# Sus scrofa SCEL Sciellin [F1RP76]

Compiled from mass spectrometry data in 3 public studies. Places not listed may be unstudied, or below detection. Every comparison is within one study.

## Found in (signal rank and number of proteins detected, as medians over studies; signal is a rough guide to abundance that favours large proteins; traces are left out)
• IPEC-J2 cells: no. 250 of 2000 (1 study)
• IPEC-J2 cells (Sus scrofa with Salmonella enterica): no. 320 of 2100 (1 study)
• pancreatic ductal organoids: no. 2500 of 8300 (1 study)
• lung: no. 3100 of 4600 (1 study)